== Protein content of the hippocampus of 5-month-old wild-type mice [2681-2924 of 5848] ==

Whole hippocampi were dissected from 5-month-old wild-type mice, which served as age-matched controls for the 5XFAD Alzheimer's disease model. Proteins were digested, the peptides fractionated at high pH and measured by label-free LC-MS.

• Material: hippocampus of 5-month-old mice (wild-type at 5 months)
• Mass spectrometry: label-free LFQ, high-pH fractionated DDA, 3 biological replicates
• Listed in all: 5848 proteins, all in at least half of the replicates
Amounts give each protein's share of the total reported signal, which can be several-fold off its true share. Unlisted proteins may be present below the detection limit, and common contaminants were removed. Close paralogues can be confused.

WD repeat and FYVE domain-containing protein 1 (Wdfy1): 18 ppm; Nucleolysin TIAR (Tial1): 18 ppm; WASH complex subunit 5 (Washc5): 18 ppm; Triokinase/FMN cyclase (Tkfc): 18 ppm; Small nuclear ribonucleoprotein G (Snrpg): 18 ppm; Small ribosomal subunit protein uS14 (Rps29): 18 ppm; E3 ubiquitin-protein ligase HECTD1 (Hectd1): 18 ppm; NT-3 growth factor receptor (Ntrk3): 18 ppm; GPI-anchor transamidase component PIGS (Pigs): 18 ppm; Protein farnesyltransferase/geranylgeranyltransferase type-1 subunit alpha (Fnta): 18 ppm; Glutamate receptor-interacting protein 1 (Grip1): 18 ppm; RNA-binding protein 10 (Rbm10): 18 ppm; Leucine-rich repeat transmembrane neuronal protein 1 (Lrrtm1): 18 ppm; H2B.U histone 2 (H2bu2/H2bc26/H2bc21): 18 ppm.
Non-lysosomal glucosylceramidase (Gba2): 18 ppm; Muscarinic acetylcholine receptor M1 (Chrm1): 18 ppm; Dual specificity mitogen-activated protein kinase kinase 6 (Map2k6): 18 ppm; RNA-binding protein 8A (Rbm8a): 18 ppm; 2-oxoisovalerate dehydrogenase subunit alpha, mitochondrial (Bckdha): 18 ppm; Amyloid beta precursor like protein 2 (Aplp2): 18 ppm; Microtubule-associated serine/threonine-protein kinase 3 (Mast3): 18 ppm; FAD-linked sulfhydryl oxidase ALR (Gfer): 18 ppm; Nuclear ubiquitous casein and cyclin-dependent kinase substrate 1 (Nucks1): 18 ppm; Mitochondrial import receptor subunit TOM7 homolog (Tomm7): 18 ppm; Glycogen [starch] synthase, muscle (Gys1): 18 ppm; 1-phosphatidylinositol 4,5-bisphosphate phosphodiesterase beta-3 (Plcb3): 18 ppm; N-acetylneuraminate-9-phosphate synthase (Nans): 18 ppm; DAZ-associated protein 1 (Dazap1): 18 ppm.
ATP-dependent translocase ABCB1 (Abcb1b): 18 ppm; Synaptic vesicle glycoprotein 2C (Sv2c): 18 ppm; RAS guanyl-releasing protein 1 (Rasgrp1): 18 ppm; Homer protein homolog 2 (Homer2): 18 ppm; Sacsin (Sacs): 18 ppm; Pinin (Pnn): 18 ppm; Ena/VASP-like protein (Evl): 18 ppm; Mitochondrial disaggregase (Clpb): 18 ppm; Serine/threonine-protein kinase TAO2 (Taok2): 18 ppm; Tubulin alpha-8 chain (Tuba8): 18 ppm; Leucine-rich repeat-containing protein 40 (Lrrc40): 18 ppm; LIM domain only 7 (Lmo7): 18 ppm; Coatomer subunit epsilon (Cope): 18 ppm; UBX domain-containing protein 1 (Ubxn1): 18 ppm.
CDP-diacylglycerol--glycerol-3-phosphate 3-phosphatidyltransferase, mitochondrial (Pgs1): 18 ppm; ATP-binding cassette sub-family F member 1 (Abcf1): 18 ppm; cAMP-regulated phosphoprotein 19 (Arpp19): 18 ppm; Rab proteins geranylgeranyltransferase component A 1 (Chm): 18 ppm; WD40 repeat-containing protein SMU1 (Smu1): 17 ppm; RUN domain-containing protein 3A (Rundc3a): 17 ppm; Protein lin-7 homolog B (Lin7b): 17 ppm; Protein canopy homolog 2 (Cnpy2): 17 ppm; Magnesium transporter MRS2 homolog, mitochondrial (Mrs2): 17 ppm; Cytoplasmic dynein 2 heavy chain 1 (Dync2h1): 17 ppm; Galactokinase (Galk1): 17 ppm; Echinoderm microtubule-associated protein-like 4 (Eml4): 17 ppm; 2-methoxy-6-polyprenyl-1,4-benzoquinol methylase, mitochondrial (Coq5): 17 ppm; Protein arginine N-methyltransferase 8 (Prmt8): 17 ppm.
Large neutral amino acids transporter small subunit 2 (Slc7a8): 17 ppm; Sortilin-related receptor (Sorl1): 17 ppm; Serine protease HTRA2, mitochondrial (Htra2): 17 ppm; Pre-mRNA-processing factor 6 (Prpf6): 17 ppm; Acetoacetyl-CoA synthetase (Aacs): 17 ppm; Arf-GAP domain and FG repeat-containing protein 2 (Agfg2): 17 ppm; Tuberin (Tsc2): 17 ppm; 2-aminoethanethiol dioxygenase (Ado): 17 ppm; Engulfment and cell motility protein 1 (Elmo1): 17 ppm; Nucleoporin p58/p45 (Nup58): 17 ppm; E3 UFM1-protein ligase 1 (Ufl1): 17 ppm; Alanine aminotransferase 2 (Gpt2): 17 ppm; Deaminated glutathione amidase (Nit1): 17 ppm; Uridine 5'-monophosphate synthase (Umps): 17 ppm.
Rho GTPase-activating protein 5 (Arhgap5): 17 ppm; Transthyretin (Ttr): 17 ppm; Ephrin type-B receptor 2 (Ephb2): 17 ppm; VPS35 endosomal protein-sorting factor-like (Vps35l): 17 ppm; Alpha-mannosidase 2 (Man2a1): 17 ppm; 1-phosphatidylinositol 4,5-bisphosphate phosphodiesterase gamma-1 (Plcg1): 17 ppm; Translocon-associated protein subunit alpha (Ssr1): 17 ppm; Tubulin gamma-1 chain (Tubg1): 17 ppm; Regulator of chromosome condensation (Rcc1): 17 ppm; Immunoglobulin superfamily member 3 (Igsf3): 17 ppm; Leucine zipper transcription factor-like protein 1 (Lztfl1): 17 ppm; Proteasome activator complex subunit 2 (Psme2): 17 ppm; Rabenosyn-5 (Rbsn): 17 ppm; Vesicular integral-membrane protein VIP36 (Lman2): 17 ppm.
FUN14 domain-containing protein 1 (Fundc1): 17 ppm; H(+)/Cl(-) exchange transporter 3 (Clcn3): 17 ppm; Cleavage and polyadenylation specificity factor subunit 6 (Cpsf6): 17 ppm; Trafficking protein particle complex subunit 11 (Trappc11): 17 ppm; Cell division cycle and apoptosis regulator protein 1 (Ccar1): 17 ppm; Protein zyg-11 homolog B (Zyg11b): 17 ppm; Stromal interaction molecule 1 (Stim1): 17 ppm; Flavin reductase (NADPH) (Blvrb): 17 ppm; Histone-arginine methyltransferase CARM1 (Carm1): 17 ppm; Sarcolemmal membrane-associated protein (Slmap): 17 ppm; Protein sidekick-2 (Sdk2): 17 ppm; TP53-binding protein 1 (Tp53bp1): 17 ppm; AAM-B protein (Tmt1a): 17 ppm; Rab11 family-interacting protein 2 (Rab11fip2): 17 ppm.
ADP-ribosylation factor-binding protein GGA1 (Gga1): 17 ppm; Plexin-A2 (Plxna2): 17 ppm; Elongator complex protein 2 (Elp2): 17 ppm; PDZ and LIM domain protein 5 (Pdlim5): 17 ppm; E3 ubiquitin-protein ligase LRSAM1 (Lrsam1): 17 ppm; Heat shock 70 kDa protein 12B (Hspa12b): 17 ppm; Ras-related protein Rab-27B (Rab27b): 17 ppm; Acidic leucine-rich nuclear phosphoprotein 32 family member E (Anp32e): 17 ppm; Protein FAM171A2 (Fam171a2): 17 ppm; Tether containing UBX domain for GLUT4 (Aspscr1): 17 ppm; Dystroglycan 1 (Dag1): 17 ppm; Mitochondrial peptide methionine sulfoxide reductase (Msra): 17 ppm; Formin-binding protein 1 (Fnbp1): 17 ppm; 2-amino-3-ketobutyrate coenzyme A ligase, mitochondrial (Gcat): 17 ppm.
Galectin (Pick1): 17 ppm; Glutamate--cysteine ligase regulatory subunit (Gclm): 17 ppm; SH2 domain-containing protein 5 (Sh2d5): 17 ppm; Methylthioribose-1-phosphate isomerase (Mri1): 17 ppm; Galectin-1 (Lgals1): 16 ppm; N-alpha-acetyltransferase 25, NatB auxiliary subunit (Naa25): 16 ppm; Protein PBDC1 (Pbdc1): 16 ppm; Major vault protein (Mvp): 16 ppm; NudC domain-containing protein 1 (Nudcd1): 16 ppm; Retinol dehydrogenase 11 (Rdh11): 16 ppm; Protein ZNF365 (Znf365): 16 ppm; Netrin-G2 (Ntng2): 16 ppm; Developmentally-regulated GTP-binding protein 1 (Drg1): 16 ppm; Ephrin type-A receptor 5 (Epha5): 16 ppm.
AP-3 complex subunit beta-1 (Ap3b1): 16 ppm; Eukaryotic translation initiation factor 5B (Eif5b): 16 ppm; WASH complex subunit 2 (Washc2): 16 ppm; DnaJ homolog subfamily B member 1 (Dnajb1): 16 ppm; Low-density lipoprotein receptor-related protein 1B (Lrp1b): 16 ppm; ATP-dependent RNA helicase DHX30 (Dhx30): 16 ppm; 5'-AMP-activated protein kinase catalytic subunit alpha-1 (Prkaa1): 16 ppm; L-fucose kinase (Fcsk): 16 ppm; Protein mago nashi homolog (Magoh): 16 ppm; Eukaryotic translation initiation factor 1A, X-chromosomal (Eif1ax): 16 ppm; Protein phosphatase 1G (Ppm1g): 16 ppm; Golgi to ER traffic protein 4 homolog (Get4): 16 ppm; E3 ubiquitin-protein ligase TRIM33 (Trim33): 16 ppm; Palmitoyl-protein thioesterase ABHD10, mitochondrial (Abhd10): 16 ppm.
Prostaglandin reductase-3 (Ptgr3): 16 ppm; Amyloid beta precursor protein binding family B member 1 (Apbb1): 16 ppm; Protein-glutamine gamma-glutamyltransferase 2 (Tgm2): 16 ppm; Ras-related protein Rab-4A (Rab4a): 16 ppm; Trophoblast glycoprotein (Tpbg): 16 ppm; Nidogen-1 (Nid1): 16 ppm; Unconventional myosin-IXa (Myo9a): 16 ppm; Methionine aminopeptidase 2 (Metap2): 16 ppm; Caldesmon 1 (Cald1): 16 ppm; Serine/threonine-protein kinase 32C (Stk32c): 16 ppm; Short-chain specific acyl-CoA dehydrogenase, mitochondrial (Acads): 16 ppm; Coatomer subunit zeta-1 (Copz1): 16 ppm; Uncharacterized protein C1orf198 homolog (Q8C3W1): 16 ppm; Charged multivesicular body protein 2a (Chmp2a): 16 ppm.
Serine/threonine-protein phosphatase 4 regulatory subunit 4 (Ppp4r4): 16 ppm; Charged multivesicular body protein 6 (Chmp6): 16 ppm; U2 snRNP-associated SURP motif-containing protein (U2surp): 16 ppm; Nidogen-2 (Nid2): 16 ppm; N-chimaerin (Chn1): 16 ppm; Transmembrane protein 126A (Tmem126a): 16 ppm; Anamorsin (Ciapin1): 16 ppm; Acidic leucine-rich nuclear phosphoprotein 32 family member B (Anp32b): 16 ppm; Regulator of G-protein signaling 17 (Rgs17): 16 ppm; ADP-ribosylhydrolase ARH3 (Adprs): 16 ppm; NADH-ubiquinone oxidoreductase chain 3 (mt-Nd3): 16 ppm, found in 2 of 3; Atypical kinase COQ8A, mitochondrial (Coq8a): 16 ppm; Guanine nucleotide-exchange factor SEC12 (Preb): 16 ppm; RAS protein activator like 2 (Rasal2): 16 ppm.
Ragulator complex protein LAMTOR1 (Lamtor1): 16 ppm; Copine-2 (Cpne2): 16 ppm; Alanyl-tRNA editing protein Aarsd1 (Aarsd1): 16 ppm; Eukaryotic translation initiation factor 2A (Eif2a): 16 ppm; Membrane-associated guanylate kinase, WW and PDZ domain-containing protein 1 (Magi1): 16 ppm; RNA-binding protein 25 (Rbm25): 16 ppm; Pcdh9 protein (Pcdh9): 16 ppm; Transmembrane 9 superfamily member 2 (Tm9sf2): 16 ppm; DnaJ homolog subfamily C member 3 (Dnajc3): 16 ppm; Ubiquinone biosynthesis O-methyltransferase, mitochondrial (Coq3): 16 ppm; Torsin-1A-interacting protein 1 (Tor1aip1): 16 ppm; non-specific serine/threonine protein kinase (Map4k4): 16 ppm; Lys-63-specific deubiquitinase BRCC36 (Brcc3): 16 ppm; Serine/threonine-protein kinase A-Raf (Araf): 16 ppm.
Phosphodiesterase (Pde4b): 16 ppm; Peptidyl-prolyl cis-trans isomerase H (Ppih): 16 ppm; FUN14 domain-containing protein 2 (Fundc2): 16 ppm; GTPase NRas (Nras): 16 ppm; Apoptosis regulator BAX (Bax): 16 ppm; Platelet-derived growth factor receptor beta (Pdgfrb): 16 ppm; Dolichol-phosphate mannosyltransferase subunit 1 (Dpm1): 16 ppm; Leucine zipper putative tumor suppressor 3 (Lzts3): 16 ppm; Transcription elongation regulator 1 (Tcerg1): 16 ppm; Mitochondrial inner membrane m-AAA protease component paraplegin (Spg7): 15 ppm; NADH dehydrogenase [ubiquinone] 1 alpha subcomplex assembly factor 2 (Ndufaf2): 15 ppm; UPF0696 protein C11orf68 homolog (Bles03): 15 ppm; Large ribosomal subunit protein mL37 (Mrpl37): 15 ppm; Nucleoporin SEH1 (Seh1l): 15 ppm.
Dedicator of cytokinesis protein 7 (Dock7): 15 ppm; Aspartyl/asparaginyl beta-hydroxylase (Asph): 15 ppm; Phosphatidylinositol-3,5-bisphosphate 3-phosphatase MTMR6 (Mtmr6): 15 ppm; WD repeat-containing protein 82 (Wdr82): 15 ppm; Mitochondrial import inner membrane translocase subunit Tim22 (Timm22): 15 ppm; Persulfide dioxygenase ETHE1, mitochondrial (Ethe1): 15 ppm; Transmembrane 9 superfamily member 3 (Tm9sf3): 15 ppm; Ras-related protein Rab-15 (Rab15): 15 ppm; 1,4-alpha-glucan-branching enzyme (Gbe1): 15 ppm; E3 ubiquitin-protein ligase MARCHF5 (Marchf5): 15 ppm; Transmembrane protein 43 (Tmem43): 15 ppm; Geranylgeranyl transferase type-2 subunit beta (Rabggtb): 15 ppm; Peptidyl-prolyl cis-trans isomerase-like 1 (Ppil1): 15 ppm; TBC1 domain family member 15 (Tbc1d15): 15 ppm.
Synaptic vesicle 2-related protein (Svop): 15 ppm; Protein phosphatase 1 regulatory subunit 1A (Ppp1r1a): 15 ppm; Unconventional myosin-Ic (Myo1c): 15 ppm; Synaptotagmin-5 (Syt5): 15 ppm; Cullin-4A (Cul4a): 15 ppm; Elongation factor-like GTPase 1 (Efl1): 15 ppm; Apoptosis-inducing factor 3 (Aifm3): 15 ppm; RNA exonuclease 4 (Rexo4): 15 ppm; Ras-related protein Rab-33B (Rab33b): 15 ppm; AarF domain-containing protein kinase 1 (Adck1): 15 ppm; Gamma-tubulin complex component 2 (Tubgcp2): 15 ppm; Complement C1q subcomponent subunit A (C1qa): 15 ppm; Protein diaphanous homolog 2 (Diaph2): 15 ppm; Protein EFR3 homolog A (Efr3a): 15 ppm.
MARCKS-related protein (Marcksl1): 15 ppm; Thioredoxin reductase 2, mitochondrial (Txnrd2): 15 ppm; Phosphatidylinositol 4,5-bisphosphate 5-phosphatase A (Inpp5j): 15 ppm; Protein-lysine N-trimethyltransferase SMYD5 (Smyd5): 15 ppm; Syntenin-1 (Sdcbp): 15 ppm; Neuron navigator 1 (Nav1): 15 ppm; Protein RER1 (Rer1): 15 ppm; Adenosine 5'-monophosphoramidase HINT3 (Hint3): 15 ppm; Synaptosomal-associated protein 29 (Snap29): 15 ppm; Lysophosphatidic acid phosphatase type 6 (Acp6): 15 ppm; SH3 domain-binding glutamic acid-rich-like protein 2 (Sh3bgrl2): 15 ppm; Small ribosomal subunit protein mS22 (Mrps22): 15 ppm; Nuclear distribution protein nudE-like 1 (Ndel1): 15 ppm; FERM domain-containing protein 8 (Frmd8): 15 ppm.
E3 ubiquitin-protein ligase ARIH1 (Arih1): 15 ppm; Glucosamine-6-phosphate deaminase 2 (Gnpda2): 15 ppm; Serine/threonine-protein kinase OSR1 (Oxsr1): 15 ppm; Small ribosomal subunit protein mS27 (Mrps27): 15 ppm; GTP-binding protein 1 (Gtpbp1): 15 ppm; Complement C1q subcomponent subunit B (C1qb): 15 ppm.